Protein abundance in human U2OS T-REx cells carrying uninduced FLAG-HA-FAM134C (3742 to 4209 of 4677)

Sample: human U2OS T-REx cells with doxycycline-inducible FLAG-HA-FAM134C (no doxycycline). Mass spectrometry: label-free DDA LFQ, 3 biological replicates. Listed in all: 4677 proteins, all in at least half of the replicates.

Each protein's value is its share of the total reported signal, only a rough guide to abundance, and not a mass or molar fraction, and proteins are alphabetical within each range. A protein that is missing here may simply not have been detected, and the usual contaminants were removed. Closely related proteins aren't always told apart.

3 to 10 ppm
- AARS2 [Q5JTZ9]
- ABCB1/ABCB4 [P08183]
- ABR [Q12979]
- ACBD6 [Q9BR61]
- ACSS2 [Q9NR19]
- ACTR8 [Q9H981]
- ADAR [P55265]
- ADNP [Q9H2P0]
- AFG2B [Q9BVQ7]
- AGA [P20933]
- AGFG2 [O95081]
- AKT1 [P31749]
- AKT2 [P31751]
- ALDH1A2 [O94788]
- ALG2 [Q9H553]
- ALG3 [Q92685]
- AMIGO2 [Q86SJ2]
- ARF3 [P61204]
- ARG2 [P78540]
- ARGLU1 [Q9NWB6]
- ARHGAP28 [Q9P2N2]
- ARHGAP35 [Q9NRY4]
- ARHGAP5 [Q13017]
- ARHGEF40 [Q8TER5]
- ARNT [P27540]
- ARR3 [P36575]
- ASB6 [Q9NWX5]
- ASDURF [L0R819]
- ASS1 [P00966]
- ATE1 [O95260]
- ATG101 [Q9BSB4]
- ATG12 [O94817]
- ATN1 [P54259]
- ATP11A [P98196]
- ATP5MF [P56134]
- ATP6AP1 [Q15904]
- ATPAF1 [Q5TC12]
- AURKAIP1 [Q9NWT8]
- BCAS3 [Q9H6U6]
- BCKDHA [P12694]
- BCKDHB [P21953]
- BCL10 [O95999]
- BCL2L12 [Q9HB09]
- BIRC2 [Q13490]
- BOD1L1 [Q8NFC6]
- BRIP1 [Q9BX63]
- BUB1 [O43683]
- C11orf98 [E9PRG8]
- C19orf25 [Q9UFG5]
- C2orf69 [Q8N8R5]
- CAMK1 [Q14012]
- CARNMT1 [Q8N4J0]
- CARS2 [Q9HA77]
- CBWD3 [Q5JTY2]
- CC2D1A [Q6P1N0]
- CC2D1B [Q5T0F9]
- CCDC43 [Q96MW1]
- CCDC85C [A6NKD9]
- CCM2 [Q9BSQ5]
- CCN1 [O00622]
- CCNDBP1 [O95273]
- CD2BP2 [O95400]
- CD47 [Q08722]
- CD99 [P14209]
- CEBPZOS [A8MTT3]
- CENPE [Q02224]
- CENPH [Q9H3R5]
- CEP131 [Q9UPN4]
- CEP164 [Q9UPV0]
- CEPT1 [Q9Y6K0]
- CERT1 [Q9Y5P4]
- CFAP99 [D6REC4]
- CGGBP1 [Q9UFW8]
- CKAP2 [Q8WWK9]
- CLASRP [Q8N2M8]
- CLIC3 [O95833]
- CLK3 [P49761]
- CLP1 [Q92989]
- CMAS [Q8NFW8]
- COG6 [Q9Y2V7]
- COL4A1 [P02462]
- COL6A2 [P12110]
- COX16 [Q9P0S2]
- COX7A2 [P14406]
- CPD [O75976]
- CPNE2 [Q96FN4]
- CPS1 [P31327]
- CRACR2A [Q9BSW2]
- CRADD [P78560]
- CREG1 [O75629]
- CROCC2 [H7BZ55]
- CTCF [P49711]
- CTNNBIP1 [Q9NSA3]
- CUEDC2 [Q9H467]
- CUSTOS [Q96C57]
- CXorf38 [Q8TB03]
- DCAF6 [Q58WW2]
- DCAF8L2 [P0C7V8]
- DCP2 [Q8IU60]
- DDX54 [Q8TDD1]
- DESI1 [Q6ICB0]
- DHCR7 [Q9UBM7]
- DIP2B [Q9P265]
- DNAAF2 [Q9NVR5]
- DNASE2 [O00115]
- DPCD [Q9BVM2]
- DPH1 [Q9BZG8]
- DPH6 [Q7L8W6]
- DPY19L1 [Q2PZI1]
- DSN1 [Q9H410]
- DSP [P15924]
- DTNBP1 [Q96EV8]
- EBNA1BP2 [Q99848]
- EDRF1 [Q3B7T1]
- EHHADH [Q08426]
- EIF2AK4 [Q9P2K8]
- EIPR1 [Q53HC9]
- ELOF1 [P60002]
- ENDOD1 [O94919]
- ENOSF1 [Q7L5Y1]
- ENPP4 [Q9Y6X5]
- EPB41L5 [Q9HCM4]
- EPN1 [Q9Y6I3]
- EPS8 [Q12929]
- ERCC1 [P07992]
- ERCC2 [P18074]
- ERGIC1 [Q969X5]
- ESF1 [Q9H501]
- ESPL1 [Q14674]
- EXOG [Q9Y2C4]
- EXT2 [Q93063]
- F7 [P08709]
- FAM118A [Q9NWS6]
- FAM120B [Q96EK7]
- FAM133B/FAM133A [Q5BKY9]
- FAM20B [O75063]
- FAM83G [A6ND36]
- FAM98C [Q17RN3]
- FAS [P25445]
- FBXL12 [Q9NXK8]
- FERMT1 [Q9BQL6]
- FIBP [O43427]
- FLCN [Q8NFG4]
- FLYWCH2 [Q96CP2]
- FNBP4 [Q8N3X1]
- FOXK2 [Q01167]
- FPGS [Q05932]
- FRMD8 [Q9BZ67]
- FZD6 [O60353]
- GATC [O43716]
- GEMIN2 [O14893]
- GEMIN7 [Q9H840]
- GFER [P55789]
- GHITM [Q9H3K2]
- GIT2 [Q14161]
- GLI2/GLI3 [P10070]
- GNAI1 [P63096]
- GNB1L [Q9BYB4]
- GPAA1 [O43292]
- GPAT4 [Q86UL3]
- GPATCH11 [Q8N954]
- GPN3 [Q9UHW5]
- GPSM1 [Q86YR5]
- GRPEL2 [Q8TAA5]
- GSK3A [P49840]
- GTF2A1 [P52655]
- GTF2H2C/GTF2H2 [Q6P1K8]
- H2BC21/H2BC3/H2BC17/… [Q16778]
- HAUS4 [Q9H6D7]
- HDAC3 [O15379]
- HEATR5A [Q86XA9]
- HECTD3 [Q5T447]
- HELB [Q8NG08]
- HERC1 [Q15751]
- HERC2 [O95714]
- HLA-G [P17693]
- HMGN5 [P82970]
- HPS1 [Q92902]
- HSCB [Q8IWL3]
- HSPA12A [O43301]
- ICE2 [Q659A1]
- IFI30 [P13284]
- IFRD2 [Q12894]
- IGF1R [P08069]
- INPP1 [P49441]
- INPP5F [Q9Y2H2]
- INTS10 [Q9NVR2]
- INTS4 [Q96HW7]
- IP6K1 [Q92551]
- ISY1 [Q9ULR0]
- ITPRIP [Q8IWB1]
- IVNS1ABP [Q9Y6Y0]
- JAK1 [P23458]
- JMJD7/PLA2G4B [P0C870]
- KAT8 [Q9H7Z6]
- KBTBD4 [Q9NVX7]
- KCTD14 [Q9BQ13]
- KCTD21 [Q4G0X4]
- KEAP1 [Q14145]
- KIF14 [Q15058]
- KIF5C [O60282]
- KNL1 [Q8NG31]
- KYAT1 [Q16773]
- LAMB1 [P07942]
- LAMTOR3 [Q9UHA4]
- LCMT2 [O60294]
- LDLRAP1 [Q5SW96]
- LEMD3 [Q9Y2U8]
- LIAS [O43766]
- LIG3 [P49916]
- LMAN2L [Q9H0V9]
- LMF2 [Q9BU23]
- LNPEP [Q9UIQ6]
- LRRC8E [Q6NSJ5]
- MAEA [Q7L5Y9]
- MAN1B1 [Q9UKM7]
- MAP2K7 [O14733]
- MAP4K5 [Q9Y4K4]
- MARK1/MARK3 [Q9P0L2]
- MAVS [Q7Z434]
- MCFD2 [Q8NI22]
- MCRIP2 [Q9BUT9]
- MEA1 [Q16626]
- MED14 [O60244]
- MED23 [Q9ULK4]
- MED29 [Q9NX70]
- MED30 [Q96HR3]
- MEF2D [Q14814]
- MICAL3 [Q7RTP6]
- MICU2 [Q8IYU8]
- MIEN1 [Q9BRT3]
- MIF4GD [A9UHW6]
- MMACHC [Q9Y4U1]
- MPDU1 [J3KSI4]
- MPHOSPH10 [O00566]
- MPP1 [Q00013]
- MRGBP [Q9NV56]
- MRPL34 [Q9BQ48]
- MRPL52 [Q86TS9]
- MRPS18C [Q9Y3D5]
- MRPS24 [Q96EL2]
- MRRF [Q96E11]
- MSRA [Q9UJ68]
- MT1X/MT1G [P80297]
- MTG1 [Q9BT17]
- MTHFS [P49914]
- MTMR6 [Q9Y217]
- MYH11 [P35749]
- MYL1/MYL3 [P05976]
- NAA20 [P61599]
- NAA40 [Q86UY6]
- NANP [Q8TBE9]
- NCAPG2 [Q86XI2]
- NCBP2 [P52298]
- NCBP2AS2 [Q69YL0]
- NCEH1 [Q6PIU2]
- NCK1 [P16333]
- NCS1 [P62166]
- NDE1/NDEL1 [Q9NXR1]
- NDUFA8 [P51970]
- NDUFS5 [O43920]
- NECAP2 [Q9NVZ3]
- NEDD4L [Q96PU5]
- NEIL2 [Q969S2]
- NFATC2IP [Q8NCF5]
- NFIC [P08651]
- NFYB [P25208]
- NFYC [Q13952]
- NOC3L [Q8WTT2]
- NOL6 [Q9H6R4]
- NOL9 [Q5SY16]
- NRGN [Q92686]
- NSMAF [Q92636]
- NSMCE2 [Q96MF7]
- NTAQ1 [Q96HA8]
- NUBPL [Q8TB37]
- NUP210 [Q8TEM1]
- OBSL1 [O75147]
- ODR4 [Q5SWX8]
- OIP5 [O43482]
- OPA3 [Q9H6K4]
- OSBPL3 [Q9H4L5]
- OTUD7B [Q6GQQ9]
- OVCA2 [Q8WZ82]
- PAAF1 [Q9BRP4]
- PACS1 [Q6VY07]
- PARP10 [Q53GL7]
- PCBP4 [P57723]
- PCCB [P05166]
- PCNT [O95613]
- PDCD4 [Q53EL6]
- PDIA5 [Q14554]
- PDP1 [Q9P0J1]
- PDRG1 [Q9NUG6]
- PDZD11 [Q5EBL8]
- PELP1 [Q8IZL8]
- PGM2L1 [Q6PCE3]
- PHAF1 [Q9BSU1]
- PI4KB [Q9UBF8]
- PIAS4 [Q8N2W9]
- PLCB2 [Q00722]
- PLCD1 [P51178]
- PLEKHO2 [Q8TD55]
- PMF1 [Q6P1K2]
- PML [P29590]
- PNPLA6 [Q8IY17]
- POLE2 [P56282]
- POLR3B [Q9NW08]
- POLR3F [Q9H1D9]
- POMP [Q9Y244]
- POP4 [O95707]
- PPFIA1/PPFIA2 [Q13136]
- PPIC [P45877]
- PRC1 [O43663]
- PRPF39 [Q86UA1]
- PTBP3 [O95758]
- PTS [Q03393]
- PUM2 [Q8TB72]
- QRSL1 [Q9H0R6]
- R3HCC1 [Q9Y3T6]
- RAB12 [Q6IQ22]
- RABL2B/RABL2A [Q9UNT1]
- RAD51C [O43502]
- RAD9A [Q99638]
- RALB [P11234]
- RALY [Q9UKM9]
- RAP2C [Q9Y3L5]
- RAPGEF6 [Q8TEU7]
- RAPH1 [Q70E73]
- RASA4/RASA4B [O43374]
- RBFOX2 [O43251]
- RBL1 [P28749]
- RETSAT [Q6NUM9]
- RGPD3/RGPD1/RGPD2 [A6NKT7]
- RGS10 [O43665]
- RICTOR [Q6R327]
- RIGI [O95786]
- RINT1 [Q6NUQ1]
- RIPK2 [O43353]
- RMND5A [Q9H871]
- RPL7L1 [Q6DKI1]
- RPP25L [Q8N5L8]
- RPP38 [P78345]
- RPS4Y2 [Q8TD47]
- RRAS [P10301]
- RUFY3 [Q7L099]
- RUSF1 [Q96GQ5]
- RWDD2B [P57060]
- RXRB [P28702]
- SAMD4B [Q5PRF9]
- SAP130 [Q9H0E3]
- SAP30 [O75446]
- SCAF8 [Q9UPN6]
- SCD [O00767]
- SCFD2 [Q8WU76]
- SCO2 [O43819]
- SDCBP [O00560]
- SEC14L1 [Q92503]
- SELENOM [Q8WWX9]
- SELENON [Q9NZV5]
- SETD3 [Q86TU7]
- SETD7 [Q8WTS6]
- SEZ6L2 [Q6UXD5]
- SFXN4 [Q6P4A7]
- SIPA1 [Q96FS4]
- SKA1 [Q96BD8]
- SLC38A2 [Q96QD8]
- SLX9 [Q9NSI2]
- SMARCAL1 [Q9NZC9]
- SMCR8 [Q8TEV9]
- SMG6 [Q86US8]
- SMIM12 [Q96EX1]
- SMIM20 [Q8N5G0]
- SNX7 [Q9UNH6]
- SP100 [P23497]
- SPAST [Q9UBP0]
- SRGAP1 [Q7Z6B7]
- SRPK2 [P78362]
- SRSF9 [Q13242]
- SSR3 [Q9UNL2]
- STAG1 [Q8WVM7]
- STARD13 [Q9Y3M8]
- STARD7 [Q9NQZ5]
- STK38L [Q9Y2H1]
- SUN2 [Q9UH99]
- TAF15 [Q92804]
- TAF9B/TAF9 [Q9HBM6]
- TAP2 [Q03519]
- TBC1D10B [Q4KMP7]
- TBC1D22A [Q8WUA7]
- TBC1D24 [Q9ULP9]
- TBC1D9B [Q66K14]
- TCHH [Q07283]
- TEX2 [Q8IWB9]
- TFB1M [Q8WVM0]
- TFCP2 [Q12800]
- THNSL1 [Q8IYQ7]
- TIMM8B [Q9Y5J9]
- TIMP1 [P01033]
- TLE1 [Q04724]
- TMEM11 [P17152]
- TMEM14C [Q9P0S9]
- TMEM256 [Q8N2U0]
- TMEM70 [Q9BUB7]
- TOMM22 [Q9NS69]
- TOP2A [P11388]
- TOR1A [O14656]
- TOX4 [O94842]
- TPST2 [O60704]
- TRAF1 [Q13077]
- TRAPPC2B/TRAPPC2 [P0DI82]
- TRIM37 [O94972]
- TRIM56 [Q9BRZ2]
- TRIM65 [Q6PJ69]
- TRIP12 [Q14669]
- TRIP4 [Q15650]
- TRMT1L [Q7Z2T5]
- TRRAP [Q9Y4A5]
- TRUB2 [O95900]
- TSPYL1 [Q9H0U9]
- TSR2 [Q969E8]
- TUBGCP4 [Q9UGJ1]
- TUBGCP6 [Q96RT7]
- TUSC3 [Q13454]
- TUT4 [Q5TAX3]
- TXNDC15 [Q96J42]
- TXNL4B [Q9NX01]
- UBA52 [P62987]
- UBAP1 [Q9NZ09]
- UBE2D1/UBE2D4 [P51668]
- UBE2E3 [Q969T4]
- UBE3C [Q15386]
- UBTF [P17480]
- USP33 [Q8TEY7]
- USP34 [Q70CQ2]
- USP48 [Q86UV5]
- UTP25 [Q68CQ4]
- UTP3 [Q9NQZ2]
- VPS11 [Q9H270]
- VPS13A [Q96RL7]
- VPS26B [Q4G0F5]
- VPS35L [Q7Z3J2]
- VPS37A [Q8NEZ2]
- VPS37C [A5D8V6]
- VPS41 [P49754]
- WARS2 [Q9UGM6]
- WASF1 [Q92558]
- WBP4 [O75554]
- WDCP [Q9H6R7]
- WDR13 [Q9H1Z4]
- WDR55 [Q9H6Y2]
- WDR73 [Q6P4I2]
- WRN [Q14191]
- XRCC4 [Q13426]
- YOD1 [Q5VVQ6]
- ZC3H18 [Q86VM9]
- ZFAND1 [Q8TCF1]
- ZFAND6 [Q6FIF0]
- ZFP91 [Q96JP5]
- ZFYVE1 [Q9HBF4]
- ZMAT2 [Q96NC0]
- ZNF281 [Q9Y2X9]
- ZNF598 [Q86UK7]
- ZNF609 [O15014]
- ZNF638 [Q14966]
- ZNF658/ZNF892 [Q5TYW1]
- ZNHIT2 [Q9UHR6]
- ZNHIT6 [Q9NWK9]